Plasmodium falciparum PF3D7_1310700, RNA-binding protein, putative

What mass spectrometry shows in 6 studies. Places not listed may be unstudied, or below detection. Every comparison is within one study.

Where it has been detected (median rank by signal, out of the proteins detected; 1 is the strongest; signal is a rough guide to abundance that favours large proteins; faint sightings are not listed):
- cultured cells (Plasmodium falciparum with Homo sapiens)	rank 91 of 2500 (1 study)
- gametocytes	rank 200 of 4300 (1 study)
- cultured cells	rank 610 of 3800 (2 studies, 560 to 660)
- asexual blood stage (Plasmodium falciparum with Homo sapiens)	rank 3100 of 5900 (1 study)

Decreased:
- Plasmodium falciparum gametocytes in cultured human red blood cells; GD1 knockout vs wild type, day 3: 1.5x (n=5)

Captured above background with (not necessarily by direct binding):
- streptavidin pull-downs from Plasmodium falciparum PfPhIL1-BirA-GFP blood-stage parasites vs streptavidin pull-downs from Plasmodium falciparum 3D7 blood-stage parasites; PhIL1-BirA-GFP with biotin vs wild-type 3D7 with biotin: 12x (n=2)
- streptavidin pull-downs from schizont-stage Plasmodium falciparum NF54 parasites cultured in human erythrocytes; PfSAMS-GFP-BirA pull-down vs wild-type NF54 control pull-down: 6.1x (n=3)